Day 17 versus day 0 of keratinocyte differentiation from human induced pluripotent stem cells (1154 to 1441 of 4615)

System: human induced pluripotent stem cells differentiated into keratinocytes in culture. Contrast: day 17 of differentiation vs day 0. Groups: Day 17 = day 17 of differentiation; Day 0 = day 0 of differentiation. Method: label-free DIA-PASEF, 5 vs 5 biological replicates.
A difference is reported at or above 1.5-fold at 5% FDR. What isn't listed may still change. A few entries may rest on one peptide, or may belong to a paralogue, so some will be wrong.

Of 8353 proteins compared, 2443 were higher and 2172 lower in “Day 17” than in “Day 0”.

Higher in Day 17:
- PLEKHA7 (Pleckstrin homology domain-containing family A member 7) [Q6IQ23] | 3.8-fold
- PHC2 (Polyhomeotic-like protein 2) [Q8IXK0] | 3.8-fold
- REEP5 (Receptor expression-enhancing protein 5) [Q00765] | 3.8-fold
- HP1BP3 (Heterochromatin protein 1-binding protein 3) [Q5SSJ5] | 3.8-fold
- FLRT3 (Leucine-rich repeat transmembrane protein FLRT3) [Q9NZU0] | 3.8-fold
- RRAS (Ras-related protein R-Ras) [P10301] | 3.8-fold
- PIGG (GPI ethanolamine phosphate transferase 2, catalytic subunit) [Q5H8A4] | 3.8-fold
- ARL8B (ADP-ribosylation factor-like protein 8B) [Q9NVJ2] | 3.8-fold
- KIAA1217 (Sickle tail protein homolog) [Q5T5P2] | 3.8-fold
- MYO1C (Unconventional myosin-Ic) [O00159] | 3.8-fold
- TXNIP (Thioredoxin-interacting protein) [Q9H3M7] | 3.8-fold
- RELA (Transcription factor p65) [Q04206] | 3.8-fold
- VAMP3 (Vesicle-associated membrane protein 3) [Q15836] | 3.8-fold
- ARRDC1 (Arrestin domain-containing protein 1) [Q8N5I2] | 3.8-fold
- THBS3 (Thrombospondin-3) [P49746] | 3.8-fold
- CAPNS1 (Calpain small subunit 1) [P04632] | 3.8-fold
- ACAA1 (3-ketoacyl-CoA thiolase, peroxisomal) [P09110] | 3.8-fold
- TBC1D2 (TBC1 domain family member 2A) [Q9BYX2] | 3.8-fold
- SEC23A (Protein transport protein Sec23A) [Q15436] | 3.8-fold
- RDH10 (Retinol dehydrogenase 10) [Q8IZV5] | 3.8-fold
- SLC12A2 (Solute carrier family 12 member 2) [P55011] | 3.8-fold
- BCAT2 (Branched-chain-amino-acid aminotransferase, mitochondrial) [O15382] | 3.8-fold
- CMPK1 (UMP-CMP kinase) [P30085] | 3.8-fold
- STXBP6 (Syntaxin-binding protein 6) [Q8NFX7] | 3.7-fold
- RDX (Radixin) [P35241] | 3.7-fold
- TTC9 (Tetratricopeptide repeat protein 9A) [Q92623] | 3.7-fold
- CUL7 (Cullin-7) [Q14999] | 3.7-fold
- MYO1D (Unconventional myosin-Id) [O94832] | 3.7-fold
- SLK (STE20-like serine/threonine-protein kinase) [Q9H2G2] | 3.7-fold
- SDK2 (Protein sidekick-2) [Q58EX2] | 3.7-fold
- IFIT5 (Interferon-induced protein with tetratricopeptide repeats 5) [Q13325] | 3.7-fold
- LDAF1 (Lipid droplet assembly factor 1) [Q96B96] | 3.7-fold
- TCIRG1 (V-type proton ATPase 116 kDa subunit a 3) [Q13488] | 3.7-fold
- DPP7 (Dipeptidyl peptidase 2) [Q9UHL4] | 3.7-fold
- DYNLT3 (Dynein light chain Tctex-type 3) [P51808] | 3.7-fold
- ST14 (Suppressor of tumorigenicity 14 protein) [Q9Y5Y6] | 3.7-fold
- AGA (N(4)-(beta-N-acetylglucosaminyl)-L-asparaginase) [P20933] | 3.7-fold
- SLC18B1 (MFS-type transporter SLC18B1) [Q6NT16] | 3.7-fold
- GPR180 (Integral membrane protein GPR180) [Q86V85] | 3.7-fold
- STIM1 (Stromal interaction molecule 1) [Q13586] | 3.7-fold
- BST1 (ADP-ribosyl cyclase/cyclic ADP-ribose hydrolase 2) [Q10588] | 3.7-fold
- FAM210B (Protein FAM210B, mitochondrial) [Q96KR6] | 3.7-fold
- VIL1 (Villin-1) [P09327] | 3.6-fold
- RIPOR1 (Rho family-interacting cell polarization regulator 1) [Q6ZS17] | 3.6-fold
- DHX32 (Putative pre-mRNA-splicing factor ATP-dependent RNA helicase DHX32) [Q7L7V1] | 3.6-fold
- NNT (NAD(P) transhydrogenase, mitochondrial) [Q13423] | 3.6-fold
- ZFYVE19 (Abscission/NoCut checkpoint regulator) [Q96K21] | 3.6-fold
- TAP2 (Antigen peptide transporter 2) [Q03519] | 3.6-fold
- CRPPA (D-ribitol-5-phosphate cytidylyltransferase) [A4D126] | 3.6-fold
- PLXNB2 (Plexin-B2) [O15031] | 3.6-fold
- RNF170 (E3 ubiquitin-protein ligase RNF170) [Q96K19] | 3.6-fold
- SUCLG2 (Succinate--CoA ligase [GDP-forming] subunit beta, mitochondrial) [Q96I99] | 3.6-fold
- GLS (Glutaminase kidney isoform, mitochondrial) [O94925] | 3.6-fold
- NADSYN1 (Glutamine-dependent NAD(+) synthetase) [Q6IA69] | 3.6-fold
- ACOX1 (Peroxisomal acyl-coenzyme A oxidase 1) [Q15067] | 3.6-fold
- DNAJB2 (DnaJ homolog subfamily B member 2) [P25686] | 3.6-fold
- PDCD4 (Programmed cell death protein 4) [Q53EL6] | 3.6-fold
- NAGA (Alpha-N-acetylgalactosaminidase) [P17050] | 3.6-fold
- ABAT (4-aminobutyrate aminotransferase, mitochondrial) [P80404] | 3.6-fold
- SNCA (Alpha-synuclein) [P37840] | 3.6-fold
- SIRT2 (NAD-dependent protein deacetylase sirtuin-2) [Q8IXJ6] | 3.6-fold
- MYH9 (Myosin-9) [P35579] | 3.6-fold
- TAP1 (Antigen peptide transporter 1) [Q03518] | 3.6-fold
- CPNE2 (Copine-2) [Q96FN4] | 3.6-fold
- SMIM1 (Small integral membrane protein 1) [B2RUZ4] | 3.6-fold
- PLCD3 (1-phosphatidylinositol 4,5-bisphosphate phosphodiesterase delta-3) [Q8N3E9] | 3.6-fold
- CES1 (Liver carboxylesterase 1) [P23141] | 3.6-fold
- BOK (Bcl-2-related ovarian killer protein) [Q9UMX3] | 3.5-fold
- TMEM231 (Transmembrane protein 231) [Q9H6L2] | 3.5-fold
- PPCS (Phosphopantothenate--cysteine ligase) [Q9HAB8] | 3.5-fold
- NAXD (ATP-dependent (S)-NAD(P)H-hydrate dehydratase) [Q8IW45] | 3.5-fold
- ACOX3 (Peroxisomal acyl-coenzyme A oxidase 3) [O15254] | 3.5-fold
- BSPRY (B box and SPRY domain-containing protein) [Q5W0U4] | 3.5-fold
- EHD2 (EH domain-containing protein 2) [Q9NZN4] | 3.5-fold
- APOBEC3B (DNA dC->dU-editing enzyme APOBEC-3B) [Q9UH17] | 3.5-fold
- ERMP1 (Endoplasmic reticulum metallopeptidase 1) [Q7Z2K6] | 3.5-fold
- PLEKHN1 (Pleckstrin homology domain-containing family N member 1) [Q494U1] | 3.5-fold
- HSPB8 (Heat shock protein beta-8) [Q9UJY1] | 3.5-fold
- AK3 (GTP:AMP phosphotransferase AK3, mitochondrial) [Q9UIJ7] | 3.5-fold
- PTS (6-pyruvoyl tetrahydrobiopterin synthase) [Q03393] | 3.5-fold
- SERPINB1 (Leukocyte elastase inhibitor) [P30740] | 3.5-fold
- DHRS7 (Dehydrogenase/reductase SDR family member 7) [Q9Y394] | 3.5-fold
- LAMA5 (Laminin subunit alpha-5) [O15230] | 3.5-fold
- MGST3 (Glutathione S-transferase 3, mitochondrial) [O14880] | 3.5-fold
- LRP10 (Low-density lipoprotein receptor-related protein 10) [Q7Z4F1] | 3.5-fold
- TAB3 (TGF-beta-activated kinase 1 and MAP3K7-binding protein 3) [Q8N5C8] | 3.5-fold
- APOOL (MICOS complex subunit MIC27) [Q6UXV4] | 3.5-fold
- AADAT (Kynurenine/alpha-aminoadipate aminotransferase, mitochondrial) [Q8N5Z0] | 3.5-fold
- NAT14 (Probable N-acetyltransferase 14) [Q8WUY8] | 3.5-fold
- CAVIN3 (Caveolae-associated protein 3) [Q969G5] | 3.5-fold
- SLC39A11 (Zinc transporter ZIP11) [Q8N1S5] | 3.5-fold
- MCEE (Methylmalonyl-CoA epimerase, mitochondrial) [Q96PE7] | 3.5-fold
- PPA2 (Inorganic pyrophosphatase 2, mitochondrial) [Q9H2U2] | 3.5-fold
- KLHL22 (Kelch-like protein 22) [Q53GT1] | 3.5-fold
- CTSH (Pro-cathepsin H) [P09668] | 3.5-fold
- MBOAT7 (Membrane-bound acylglycerophosphatidylinositol O-acyltransferase MBOAT7) [Q96N66] | 3.5-fold
- UEVLD (Ubiquitin-conjugating enzyme E2 variant 3) [Q8IX04] | 3.5-fold
- BRF1 (Transcription factor IIIB 90 kDa subunit) [Q92994] | 3.5-fold
- HPSE (Heparanase) [Q9Y251] | 3.5-fold
- NBEAL1 (Neurobeachin-like protein 1) [Q6ZS30] | 3.4-fold
- BCAM (Basal cell adhesion molecule) [P50895] | 3.4-fold
- ICAM1 (Intercellular adhesion molecule 1) [P05362] | 3.4-fold
- ITGA3 (Integrin alpha-3) [P26006] | 3.4-fold
- FCSK (L-fucose kinase) [Q8N0W3] | 3.4-fold
- CA8 (Carbonic anhydrase-related protein) [P35219] | 3.4-fold
- SLC2A1 (Solute carrier family 2, facilitated glucose transporter member 1) [P11166] | 3.4-fold
- NIPSNAP2 (Protein NipSnap homolog 2) [O75323] | 3.4-fold
- EME2 (Structure-specific endonuclease subunit EME2) [A4GXA9] | 3.4-fold
- NPC1 (NPC intracellular cholesterol transporter 1) [O15118] | 3.4-fold
- PLOD1 (Procollagen-lysine,2-oxoglutarate 5-dioxygenase 1) [Q02809] | 3.4-fold
- CMTR2 (Cap-specific mRNA (nucleoside-2'-O-)-methyltransferase 2) [Q8IYT2] | 3.4-fold
- LNPK (Endoplasmic reticulum junction formation protein lunapark) [Q9C0E8] | 3.4-fold
- ORMDL3 (ORM1-like protein 3) [Q8N138] | 3.4-fold
- POF1B (Protein POF1B) [Q8WVV4] | 3.3-fold
- B3GAT3 (Galactosylgalactosylxylosylprotein 3-beta-glucuronosyltransferase 3) [O94766] | 3.3-fold
- PIGO (GPI ethanolamine phosphate transferase 3, catalytic subunit) [Q8TEQ8] | 3.3-fold
- RPS6KA3 (Ribosomal protein S6 kinase alpha-3) [P51812] | 3.3-fold
- HSD3B7 (3 beta-hydroxysteroid dehydrogenase type 7) [Q9H2F3] | 3.3-fold
- LMBRD1 (Lysosomal cobalamin transport escort protein LMBD1) [Q9NUN5] | 3.3-fold
- NRCAM (Neuronal cell adhesion molecule) [Q92823] | 3.3-fold
- MAN1A2 (Mannosyl-oligosaccharide 1,2-alpha-mannosidase IB) [O60476] | 3.3-fold
- HOOK3 (Protein Hook homolog 3) [Q86VS8] | 3.3-fold
- ARHGEF5 (Rho guanine nucleotide exchange factor 5) [Q12774] | 3.3-fold
- DIPK2A (Divergent protein kinase domain 2A) [Q8NDZ4] | 3.3-fold
- PLSCR3 (Phospholipid scramblase 3) [Q9NRY6] | 3.3-fold
- FAM3C (Protein FAM3C) [Q92520] | 3.3-fold
- IKBIP (Inhibitor of nuclear factor kappa-B kinase-interacting protein) [Q70UQ0] | 3.3-fold
- WIPI1 (WD repeat domain phosphoinositide-interacting protein 1) [Q5MNZ9] | 3.3-fold
- ARPC1B (Actin-related protein 2/3 complex subunit 1B) [O15143] | 3.3-fold
- ACOT1 (Acyl-coenzyme A thioesterase 1) [Q86TX2] | 3.3-fold
- MYO6 (Unconventional myosin-VI) [Q9UM54] | 3.3-fold
- LGALS3BP (Galectin-3-binding protein) [Q08380] | 3.3-fold
- RBP1 (Retinol-binding protein 1) [P09455] | 3.3-fold
- SLC41A3 (Solute carrier family 41 member 3) [Q96GZ6] | 3.3-fold
- NIPSNAP3A (Protein NipSnap homolog 3A) [Q9UFN0] | 3.3-fold
- BRI3BP (BRI3-binding protein) [Q8WY22] | 3.3-fold
- PTER (N-acetyltaurine hydrolase) [Q96BW5] | 3.3-fold
- CD46 (Membrane cofactor protein) [P15529] | 3.3-fold
- PAXX (Protein PAXX) [Q9BUH6] | 3.3-fold
- SEPTIN6 (Septin-6) [Q14141] | 3.3-fold
- ATP2A3 (Sarcoplasmic/endoplasmic reticulum calcium ATPase 3) [Q93084] | 3.3-fold
- SLC35B2 (Adenosine 3'-phospho 5'-phosphosulfate transporter 1) [Q8TB61] | 3.3-fold
- SH3PXD2A (SH3 and PX domain-containing protein 2A) [Q5TCZ1] | 3.3-fold
- RABEP2 (Rab GTPase-binding effector protein 2) [Q9H5N1] | 3.3-fold

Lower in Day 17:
- ZWILCH (Protein zwilch homolog) [Q9H900] | 3.2-fold
- DNTTIP2 (Deoxynucleotidyltransferase terminal-interacting protein 2) [Q5QJE6] | 3.2-fold
- RRP7A (Ribosomal RNA-processing protein 7 homolog A) [Q9Y3A4] | 3.2-fold
- SURF2 (Surfeit locus protein 2) [Q15527] | 3.2-fold
- UNG (Uracil-DNA glycosylase) [P13051] | 3.2-fold
- DCAF13 (DDB1- and CUL4-associated factor 13) [Q9NV06] | 3.2-fold
- SAC3D1 (SAC3 domain-containing protein 1) [A6NKF1] | 3.2-fold
- PLPP2 (Phospholipid phosphatase 2) [O43688] | 3.2-fold
- ZNF90 (Zinc finger protein 90) [Q03938] | 3.2-fold
- RSL1D1 (Ribosomal L1 domain-containing protein 1) [O76021] | 3.2-fold
- NOL11 (Nucleolar protein 11) [Q9H8H0] | 3.2-fold
- CENPE (Centromere-associated protein E) [Q02224] | 3.2-fold
- R3HDM1 (R3H domain-containing protein 1) [Q15032] | 3.2-fold
- UGP2 (UTP--glucose-1-phosphate uridylyltransferase) [Q16851] | 3.2-fold
- MDC1 (Mediator of DNA damage checkpoint protein 1) [Q14676] | 3.2-fold
- GINS4 (DNA replication complex GINS protein SLD5) [Q9BRT9] | 3.2-fold
- HERC5 (E3 ISG15--protein ligase HERC5) [Q9UII4] | 3.2-fold
- NOVA1 (RNA-binding protein Nova-1) [P51513] | 3.2-fold
- ZNF229 (Zinc finger protein 229) [Q9UJW7] | 3.2-fold
- RIOK2 (Serine/threonine-protein kinase RIO2) [Q9BVS4] | 3.2-fold
- BARD1 (BRCA1-associated RING domain protein 1) [Q99728] | 3.2-fold
- ORC3 (Origin recognition complex subunit 3) [Q9UBD5] | 3.2-fold
- XPO5 (Exportin-5) [Q9HAV4] | 3.1-fold
- AKAP1 (A-kinase anchor protein 1, mitochondrial) [Q92667] | 3.1-fold
- ACVR2B (Activin receptor type-2B) [Q13705] | 3.1-fold
- PMS1 (PMS1 protein homolog 1) [P54277] | 3.1-fold
- AEBP2 (Zinc finger protein AEBP2) [Q6ZN18] | 3.1-fold
- CKS2 (Cyclin-dependent kinases regulatory subunit 2) [P33552] | 3.1-fold
- PPAN (Suppressor of SWI4 1 homolog) [Q9NQ55] | 3.1-fold
- SLC4A2 (Anion exchange protein 2) [P04920] | 3.1-fold
- C11orf98 (Uncharacterized protein C11orf98) [E9PRG8] | 3.1-fold
- MSANTD2 (Myb/SANT-like DNA-binding domain-containing protein 2) [Q6P1R3] | 3.1-fold
- SSBP3 (Single-stranded DNA-binding protein 3) [Q9BWW4] | 3.1-fold
- ZNF8 (Zinc finger protein 8) [P17098] | 3.1-fold
- MRS2 (Magnesium transporter MRS2 homolog, mitochondrial) [Q9HD23] | 3.1-fold
- DNMT1 (DNA (cytosine-5)-methyltransferase 1) [P26358] | 3.1-fold
- CFAP97 (Cilia- and flagella-associated protein 97) [Q9P2B7] | 3.1-fold
- CENPQ (Centromere protein Q) [Q7L2Z9] | 3.1-fold
- ZNF483 (Zinc finger protein 483) [Q8TF39] | 3.1-fold
- RPL7L1 (Ribosomal protein uL30-like) [Q6DKI1] | 3.1-fold
- ZC3H4 (Zinc finger CCCH domain-containing protein 4) [Q9UPT8] | 3.1-fold
- SERBP1 (SERPINE1 mRNA-binding protein 1) [Q8NC51] | 3.1-fold
- MPP1 (55 kDa erythrocyte membrane protein) [Q00013] | 3.1-fold
- CHML (Rab proteins geranylgeranyltransferase component A 2) [P26374] | 3.1-fold
- MYBBP1A (Myb-binding protein 1A) [Q9BQG0] | 3.1-fold
- ORC2 (Origin recognition complex subunit 2) [Q13416] | 3.1-fold
- AACS (Acetoacetyl-CoA synthetase) [Q86V21] | 3.1-fold
- SKP2 (S-phase kinase-associated protein 2) [Q13309] | 3.1-fold
- CORO1A (Coronin-1A) [P31146] | 3.1-fold
- DNAJB6 (DnaJ homolog subfamily B member 6) [O75190] | 3.1-fold
- GEMIN5 (Gem-associated protein 5) [Q8TEQ6] | 3.1-fold
- KLHL25 (Kelch-like protein 25) [Q9H0H3] | 3.1-fold
- CACNA2D1 (Voltage-dependent calcium channel subunit alpha-2/delta-1) [P54289] | 3.1-fold
- RECQL4 (ATP-dependent DNA helicase Q4) [O94761] | 3.1-fold
- WDR4 (tRNA (guanine-N(7)-)-methyltransferase non-catalytic subunit WDR4) [P57081] | 3.1-fold
- NOL10 (Nucleolar protein 10) [Q9BSC4] | 3.1-fold
- ZNF555 (Zinc finger protein 555) [Q8NEP9] | 3.1-fold
- ALKBH1 (Nucleic acid dioxygenase ALKBH1) [Q13686] | 3-fold
- PWP2 (Periodic tryptophan protein 2 homolog) [Q15269] | 3-fold
- NOC2L (Nucleolar complex protein 2 homolog) [Q9Y3T9] | 3-fold
- RCC2 (Protein RCC2) [Q9P258] | 3-fold
- WDR3 (WD repeat-containing protein 3) [Q9UNX4] | 3-fold
- TGS1 (Trimethylguanosine synthase) [Q96RS0] | 3-fold
- DIAPH3 (Protein diaphanous homolog 3) [Q9NSV4] | 3-fold
- IMP3 (U3 small nucleolar ribonucleoprotein protein IMP3) [Q9NV31] | 3-fold
- BLVRA (Biliverdin reductase A) [P53004] | 3-fold
- BET1 (BET1 homolog) [O15155] | 3-fold
- TRIM59 (Tripartite motif-containing protein 59) [Q8IWR1] | 3-fold
- GATAD2A (Transcriptional repressor p66-alpha) [Q86YP4] | 3-fold
- ESF1 (ESF1 homolog) [Q9H501] | 3-fold
- ZNF195 (Zinc finger protein 195) [O14628] | 3-fold
- TUT1 (Speckle targeted PIP5K1A-regulated poly(A) polymerase) [Q9H6E5] | 3-fold
- SMIM20 (Small integral membrane protein 20) [Q8N5G0] | 3-fold
- SAMHD1 (Deoxynucleoside triphosphate triphosphohydrolase SAMHD1) [Q9Y3Z3] | 3-fold
- YBX1 (Y-box-binding protein 1) [P67809] | 3-fold
- ZNF221 (Zinc finger protein 221) [Q9UK13] | 3-fold
- IPO5 (Importin-5) [O00410] | 3-fold
- EPHA1 (Ephrin type-A receptor 1) [P21709] | 3-fold
- GEMIN4 (Gem-associated protein 4) [P57678] | 3-fold
- SLC1A5 (Neutral amino acid transporter B(0)) [Q15758] | 3-fold
- TBL3 (Transducin beta-like protein 3) [Q12788] | 3-fold
- FAM221A (Protein FAM221A) [A4D161] | 3-fold
- RFC4 (Replication factor C subunit 4) [P35249] | 3-fold
- NOP14 (Nucleolar protein 14) [P78316] | 3-fold
- NOL7 (U3 small nucleolar RNA-associated protein NOL7) [Q9UMY1] | 3-fold
- THAP4 (Peroxynitrite isomerase THAP4) [Q8WY91] | 3-fold
- MPV17L2 (Mpv17-like protein 2) [Q567V2] | 3-fold
- UTP15 (U3 small nucleolar RNA-associated protein 15 homolog) [Q8TED0] | 3-fold
- JPT1 (Jupiter microtubule associated homolog 1) [Q9UK76] | 3-fold
- ZNF268 (Zinc finger protein 268) [Q14587] | 3-fold
- DDX47 (Probable ATP-dependent RNA helicase DDX47) [Q9H0S4] | 3-fold
- TWNK (Twinkle mtDNA helicase) [Q96RR1] | 3-fold
- ZHX2 (Zinc fingers and homeoboxes protein 2) [Q9Y6X8] | 3-fold
- POLD2 (DNA polymerase delta subunit 2) [P49005] | 2.9-fold
- ACP5 (Tartrate-resistant acid phosphatase type 5) [P13686] | 2.9-fold
- JADE3 (Protein Jade-3) [Q92613] | 2.9-fold
- FHL1 (Four and a half LIM domains protein 1) [Q13642] | 2.9-fold
- ANLN (Anillin) [Q9NQW6] | 2.9-fold
- KDM2B (Lysine-specific demethylase 2B) [Q8NHM5] | 2.9-fold
- GEMIN8 (Gem-associated protein 8) [Q9NWZ8] | 2.9-fold
- DDX10 (Probable ATP-dependent RNA helicase DDX10) [Q13206] | 2.9-fold
- GTF2IRD1 (General transcription factor II-I repeat domain-containing protein 1) [Q9UHL9] | 2.9-fold
- SAP30 (Histone deacetylase complex subunit SAP30) [O75446] | 2.9-fold
- DDX18 (ATP-dependent RNA helicase DDX18) [Q9NVP1] | 2.9-fold
- PRR36 (Proline-rich protein 36) [Q9H6K5] | 2.9-fold
- NUF2 (Kinetochore protein Nuf2) [Q9BZD4] | 2.9-fold
- WNK3 (Serine/threonine-protein kinase WNK3) [Q9BYP7] | 2.9-fold
- NSUN5 (28S rRNA (cytosine-C(5))-methyltransferase) [Q96P11] | 2.9-fold
- ANK2 (Ankyrin-2) [Q01484] | 2.9-fold
- KEAP1 (Kelch-like ECH-associated protein 1) [Q14145] | 2.9-fold
- NOLC1 (Nucleolar and coiled-body phosphoprotein 1) [Q14978] | 2.9-fold
- RRM1 (Ribonucleoside-diphosphate reductase large subunit) [P23921] | 2.9-fold
- PACSIN1 (Protein kinase C and casein kinase substrate in neurons protein 1) [Q9BY11] | 2.9-fold
- WDCP (WD repeat and coiled-coil-containing protein) [Q9H6R7] | 2.9-fold
- MTHFD1 (C-1-tetrahydrofolate synthase, cytoplasmic) [P11586] | 2.9-fold
- NOC4L (Nucleolar complex protein 4 homolog) [Q9BVI4] | 2.9-fold
- LIMD2 (LIM domain-containing protein 2) [Q9BT23] | 2.9-fold
- SLC6A6 (Sodium- and chloride-dependent taurine transporter) [P31641] | 2.9-fold
- BOP1 (Ribosome biogenesis protein BOP1) [Q14137] | 2.9-fold
- PDCD2L (Programmed cell death protein 2-like) [Q9BRP1] | 2.9-fold
- ZNF48 (Zinc finger protein 48) [Q96MX3] | 2.9-fold
- DHDDS (Dehydrodolichyl diphosphate synthase complex subunit DHDDS) [Q86SQ9] | 2.9-fold
- SEMA4C (Semaphorin-4C) [Q9C0C4] | 2.9-fold
- DDX24 (ATP-dependent RNA helicase DDX24) [Q9GZR7] | 2.9-fold
- WDR46 (WD repeat-containing protein 46) [O15213] | 2.8-fold
- INO80C (INO80 complex subunit C) [Q6PI98] | 2.8-fold
- PRKCB (Protein kinase C beta type) [P05771] | 2.8-fold
- SORBS1 (Sorbin and SH3 domain-containing protein 1) [Q9BX66] | 2.8-fold
- OLFM2 (Noelin-2) [O95897] | 2.8-fold
- CAMKMT (Calmodulin-lysine N-methyltransferase) [Q7Z624] | 2.8-fold
- TCEA1 (Transcription elongation factor A protein 1) [P23193] | 2.8-fold
- POLR1A (DNA-directed RNA polymerase I subunit RPA1) [O95602] | 2.8-fold
- SORBS2 (Sorbin and SH3 domain-containing protein 2) [O94875] | 2.8-fold
- SDAD1 (Protein SDA1 homolog) [Q9NVU7] | 2.8-fold
- NOP2 (28S rRNA (cytosine(4447)-C(5))-methyltransferase) [P46087] | 2.8-fold
- WDR36 (WD repeat-containing protein 36) [Q8NI36] | 2.8-fold
- KIF20B (Kinesin-like protein KIF20B) [Q96Q89] | 2.8-fold
- C18orf21 (UPF0711 protein C18orf21) [Q32NC0] | 2.8-fold
- ARAP3 (Arf-GAP with Rho-GAP domain, ANK repeat and PH domain-containing protein 3) [Q8WWN8] | 2.8-fold
- ENO2 (Gamma-enolase) [P09104] | 2.8-fold
- NTHL1 (Endonuclease III-like protein 1) [P78549] | 2.8-fold
- DDX27 (Probable ATP-dependent RNA helicase DDX27) [Q96GQ7] | 2.8-fold
- HSP90AA4P (Putative heat shock protein HSP 90-alpha A4) [Q58FG1] | 2.8-fold
- TDP2 (Tyrosyl-DNA phosphodiesterase 2) [O95551] | 2.8-fold